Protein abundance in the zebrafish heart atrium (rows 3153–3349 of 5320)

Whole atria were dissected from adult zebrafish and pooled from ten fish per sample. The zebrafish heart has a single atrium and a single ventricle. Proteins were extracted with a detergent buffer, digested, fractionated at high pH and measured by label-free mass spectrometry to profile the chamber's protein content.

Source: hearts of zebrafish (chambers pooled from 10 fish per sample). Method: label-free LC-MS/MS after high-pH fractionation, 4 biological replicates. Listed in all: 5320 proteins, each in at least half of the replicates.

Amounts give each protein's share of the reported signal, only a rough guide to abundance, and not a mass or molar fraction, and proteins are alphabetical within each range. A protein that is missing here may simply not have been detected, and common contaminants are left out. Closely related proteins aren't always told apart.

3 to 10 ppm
- AAMDC (adipogenesis associated, Mth938 domain containing)
- abcd1 (ATP-binding cassette sub-family D member 1)
- acot18 (si:dkey-183c16.7)
- acp2 (acid phosphatase 2, lysosomal)
- akap7 (A kinase (PRKA) anchor protein 7)
- anxa3a (annexin A3a)
- aprt (adenine phosphoribosyl transferase)
- arhgap1 (Rho GTPase activating protein 1)
- atp1b2a (ATPase, Na+/K+ transporting, beta 2a polypeptide)
- atp2a1 (ATPase, Ca++ transporting, cardiac muscle, fast twitch 1)
- atp6v1f (ATPase, H+ transporting, V1 subunit F)
- atrx (alpha thalassemia/mental retardation syndrome X-linked homolog (human))
- bccip (BRCA2 and CDKN1A interacting protein)
- brd3a (bromodomain containing 3a)
- CABZ01072096.1 (CAP-GLY domain containing linker protein 1)
- cacnb1 (calcium channel, voltage-dependent, beta 1 subunit)
- cald1b (caldesmon 1)
- calub (calumenin b)
- capn12 (calpain 12)
- carkd (carbohydrate kinase domain containing)
- caska (calcium/calmodulin-dependent serine protein kinase a)
- cbx1a (chromobox homolog 1a (HP1 beta homolog Drosophila))
- cdc42ep4b (CDC42 effector protein (Rho GTPase binding) 4b)
- CHCHD5 (coiled-coil-helix-coiled-coil-helix domain containing 5)
- chd4b (chromodomain helicase DNA binding protein 4b)
- chmp3 (Charged multivesicular body protein 3)
- chmp6b (chromatin modifying protein 6b)
- cnpy2 (canopy 2)
- cnpy4 (Protein canopy 4)
- coro2ba (coronin, actin binding protein, 2Ba)
- ctsc (cathepsin C)
- ctsh (cathepsin H)
- cutc (cutC copper transporter homolog (E. coli))
- dcps (mRNA decapping enzyme)
- ddx46 (DEAD (Asp-Glu-Ala-Asp) box polypeptide 46)
- dgkaa (diacylglycerol kinase, alpha a)
- dhdhl (dihydrodiol dehydrogenase (dimeric), like)
- dhrs11b (dehydrogenase/reductase (SDR family) member 11b)
- diaph2 (diaphanous homolog 2 (Drosophila))
- dync1i2a (dynein, cytoplasmic 1, intermediate chain 2a)
- echdc3 (enoyl CoA hydratase domain containing 3)
- eef1e1 (eukaryotic translation elongation factor 1 epsilon 1)
- ehhadh (Peroxisomal bifunctional enzyme)
- eif2b1 (eukaryotic translation initiation factor 2B, subunit 1 alpha)
- eif2b3 (eukaryotic translation initiation factor 2B, subunit 3 gamma)
- eif2s1a (eukaryotic translation initiation factor 2, subunit 1 alpha a)
- eif3ha (eukaryotic translation initiation factor 3, subunit H, a)
- eif4eb (eukaryotic translation initiation factor 4eb)
- ENSDARG00000076795 (Uncharacterized protein)
- ENSDARG00000088003
- ENSDARG00000089095 (mitochondrial ribosomal protein S12)
- ENSDARG00000089393 (leucyl-tRNA synthetase 2, mitochondrial)
- ENSDARG00000089414
- ENSDARG00000091689 (Uncharacterized protein)
- ERO1LB (ERO1-like beta (S. cerevisiae))
- fam114a2 (family with sequence similarity 114, member A2)
- fam129ab (family with sequence similarity 129, member Ab)
- fam60al (family with sequence similarity 60, member A, like)
- fam65a (family with sequence similarity 65, member A)
- fen1 (Flap endonuclease 1)
- fi41d10 (tyrosyl-tRNA synthetase 2, mitochondrial)
- ftr34 (finTRIM family, member 34)
- gbp2 (guanylate binding protein 2)
- ggcta (gamma-glutamyl cyclotransferase a)
- gigyf2 (GRB10-interacting GYF protein 2)
- glyr1 (glyoxylate reductase 1 homolog (Arabidopsis))
- gorasp1a (golgi reassembly stacking protein 1)
- gsk3b (glycogen synthase kinase 3 beta)
- hacd2 (protein tyrosine phosphatase-like (proline instead of catalytic arginine), member b)
- hdgfrp2 (hepatoma-derived growth factor, related protein 2)
- hdhd3 (Haloacid dehalogenase-like hydrolase domain-containing protein 3)
- hecw2b (HECT, C2 and WW domain containing E3 ubiquitin protein ligase 2)
- helz (helicase with zinc finger)
- hmgb3a (high-mobility group box 3a)
- hnrnph1 (heterogeneous nuclear ribonucleoprotein H1)
- hnrnph3 (heterogeneous nuclear ribonucleoprotein H3 (2H9))
- hspb3 (heat shock protein, alpha-crystallin-related, b3)
- igsf3 (immunoglobulin superfamily, member 3)
- itgb1b.2 (integrin, beta 1b.2)
- jam3b (junctional adhesion molecule 3b)
- kank3 (KN motif and ankyrin repeat domains 3)
- kcnab2b (potassium voltage-gated channel, shaker-related subfamily, beta member 2)
- kif13ba (kinesin family member 13Ba)
- klc1a (kinesin light chain 1a)
- lamb1a (laminin, beta 1a)
- LECT2 (Uncharacterized protein)
- LOC571547 (si:dkey-93h22.6)
- lrrc1 (leucine rich repeat containing 1)
- lrrc40 (leucine rich repeat containing 40)
- lrrc8da (leucine rich repeat containing 8 family, member Da)
- lsm1 (LSM1 homolog, U6 small nuclear RNA associated (S. cerevisiae))
- lsm14ab (LSM14 homolog Ab (SCD6, S. cerevisiae))
- mapk14a (Mitogen-activated protein kinase 14A)
- MAPRE2 (microtubule-associated protein, RP/EB family, member 2)
- micu1 (Calcium uptake protein 1, mitochondrial)
- mlip (Uncharacterized protein)
- MMEL1 (membrane metallo-endopeptidase-like 1)
- mob4 (MOB family member 4, phocein)
- mrpl20 (mitochondrial ribosomal protein L20)
- mrpl38 (mitochondrial ribosomal protein L38)
- mrpl44 (mitochondrial ribosomal protein L44)
- mrps26 (mitochondrial ribosomal protein S26)
- nadl1.1 (neural adhesion molecule L1.1)
- narfl (nuclear prelamin A recognition factor-like)
- NAT8 (Uncharacterized protein)
- ncaldb (neurocalcin delta b)
- nedd4l (neural precursor cell expressed, developmentally down-regulated 4-like)
- nolc1 (nucleolar and coiled-body phosphoprotein 1)
- nr3c1 (nuclear receptor subfamily 3, group C, member 1 (glucocorticoid receptor))
- nrp1a (neuropilin 1a)
- nsfa (N-ethylmaleimide-sensitive factor a)
- OMA1 (OMA1 zinc metallopeptidase)
- osbpl5 (oxysterol binding protein-like 5)
- otub1a (OTU domain, ubiquitin aldehyde binding 1a)
- parp4 (poly (ADP-ribose) polymerase family, member 4)
- pbdc1 (polysaccharide biosynthesis domain containing 1)
- pdxp (pyridoxal (pyridoxine, vitamin B6) phosphatase)
- pdzd8 (PDZ domain containing 8)
- pgm2 (phosphoglucomutase 2)
- phactr4a (phosphatase and actin regulator 4a)
- pltp (phospholipid transfer protein)
- pofut1 (protein O-fucosyltransferase 1)
- polb (polymerase (DNA directed), beta)
- ppp1r8b (protein phosphatase 1, regulatory (inhibitor) subunit 8b)
- PPP2R2D (protein phosphatase 2, regulatory subunit B, delta)
- ppp3cca (protein phosphatase 3, catalytic subunit, gamma isozyme, a)
- prcp (prolylcarboxypeptidase (angiotensinase C))
- prelp (proline/arginine-rich end leucine-rich repeat protein)
- prkaa1 (protein kinase, AMP-activated, alpha 1 catalytic subunit)
- prkab1a (protein kinase, AMP-activated, beta 1 non-catalytic subunit, a)
- psme4b (proteasome (prosome, macropain) activator subunit 4b)
- pspc1 (Paraspeckle component 1)
- ptges3a (prostaglandin E synthase 3a (cytosolic))
- ptges3b (prostaglandin E synthase 3b (cytosolic))
- ptx3a (pentraxin 3, long a)
- rab22a (RAB22A, member RAS oncogene family)
- rab27b (RAB27B, member RAS oncogene family)
- rab4b (RAB4B, member RAS oncogene family)
- rab8b (RAB8B, member RAS oncogene family)
- rbks (ribokinase)
- rbx1 (ring-box 1, E3 ubiquitin protein ligase)
- rca2.2 (regulator of complement activation group 2 gene 2)
- rcc2 (Protein RCC2 homolog)
- rimoc1 (RAB7A-interacting MON1-CCZ1 complex subunit 1)
- rufy3 (RUN and FYVE domain containing 3)
- SEC24A (SEC24 family, member A (S. cerevisiae))
- sf3a2 (splicing factor 3a, subunit 2)
- sfxn4 (Sideroflexin-4)
- sgta (small glutamine-rich tetratricopeptide repeat (TPR)-containing, alpha)
- si:ch211-173d10.1 (histidine rich calcium binding protein)
- si:ch211-186e20.2
- si:ch211-215a10.4 (chromosome 6 open reading frame 136)
- si:ch211-226h8.14
- si:ch211-59h6.1
- si:ch73-334d15.1
- si:dkey-159n16.2
- si:dkey-16l2.16 (Uncharacterized protein)
- si:dkey-69o16.5 (si:dkey-69o16.5)
- si:dkeyp-75b4.10 (si:dkeyp-75b4.10)
- si:dkeyp-82a1.6 (si:dkeyp-82a1.6)
- smfn (small fragment nuclease)
- snf8 (Vacuolar-sorting protein SNF8)
- snx7 (sorting nexin 7)
- sptbn2 (spectrin, beta, non-erythrocytic 2)
- sptlc1 (serine palmitoyltransferase, long chain base subunit 1)
- ssuh2 (Protein SSUH2 homolog)
- stam (signal transducing adaptor molecule (SH3 domain and ITAM motif) 1)
- surf4l (surfeit gene 4, like)
- tbc1d16 (TBC1 domain family, member 16)
- thbs3a (thrombospondin 3a)
- thbs4a (thrombospondin 4a)
- thnsl2 (threonine synthase-like 2 (S. cerevisiae))
- thoc2 (THO complex 2)
- tmem30aa (transmembrane protein 30Aa)
- tmf1 (TATA element modulatory factor 1)
- tns1a (tensin 1)
- tomm6 (translocase of outer mitochondrial membrane 6 homolog (yeast))
- trappc13 (Trafficking protein particle complex subunit 13)
- ttc7b (tetratricopeptide repeat domain 7B)
- ttr (transthyretin (prealbumin, amyloidosis type I))
- tuba1c (tubulin, alpha 1c)
- tuba8l3 (tubulin, alpha 8 like 3)
- tubg1 (tubulin, gamma 1)
- twf1a (twinfilin, actin-binding protein, homolog 1a)
- ube2ib (SUMO-conjugating enzyme UBC9-B)
- ufc1 (Ubiquitin-fold modifier-conjugating enzyme 1)
- ugt5g1 (UDP glucuronosyltransferase 5 family, polypeptide G1)
- vars2 (valyl-tRNA synthetase 2, mitochondrial (putative))
- vps18 (Vacuolar protein sorting-associated protein 18 homolog)
- wdr11 (WD repeat-containing protein 11)
- ylpm1 (YLP motif containing 1)
- zgc:110425
- zgc:113298
- zgc:152816 (matrin 3)
- zgc:193690
- zgc:55733
- zgc:66475